Equus caballus C1S Complement C1s [F7BQD6]

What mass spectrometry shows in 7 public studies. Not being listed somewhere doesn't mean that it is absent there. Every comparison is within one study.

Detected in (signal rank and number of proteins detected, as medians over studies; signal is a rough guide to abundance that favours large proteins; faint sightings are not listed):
- synovial fluid  #52 of 670 (1 study)
- deep digital flexor tendon  #2200 of 3900 (1 study)
- superficial digital flexor tendon  #2400 of 4600 (1 study)
- articular cartilage  #2000 of 3000 (1 study)
- right atrium  #2300 of 3900 (2 studies, 1700 to 3000)
- left atrium  #2500 of 3800 (2 studies, 1800 to 3200)
- common digital extensor tendon  #2500 of 3800 (1 study)
- right ventricle  #3100 of 4600 (1 study)

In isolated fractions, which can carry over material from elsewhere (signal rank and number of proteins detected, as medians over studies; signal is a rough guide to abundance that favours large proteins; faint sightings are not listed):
- blood plasma, depleted of abundant proteins  #100 of 930 (1 study)
- synovial fluid, depleted of abundant proteins  #62 of 280 (1 study)